**Arabidopsis thaliana At2g33435 RNA-binding (RRM/RBD/RNP motifs) family protein**

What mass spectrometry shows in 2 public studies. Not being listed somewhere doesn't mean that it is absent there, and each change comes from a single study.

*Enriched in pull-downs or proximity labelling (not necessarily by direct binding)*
- ACINUS-TurboID vs TurboID-YFP control, in streptavidin pull-downs from 10-day-old Arabidopsis thaliana seedlings: 80-fold (n=3)
- PININ-TurboID vs TurboID-YFP control, in streptavidin pull-downs from 10-day-old Arabidopsis thaliana seedlings: quantified only in PININ-TurboID (n=3)
- RSB-TurboID pull-down vs YFP-TurboID control, in streptavidin pull-downs from biotin-treated Arabidopsis thaliana seedlings expressing TurboID fusions: quantified only in RSB-TD (n=3)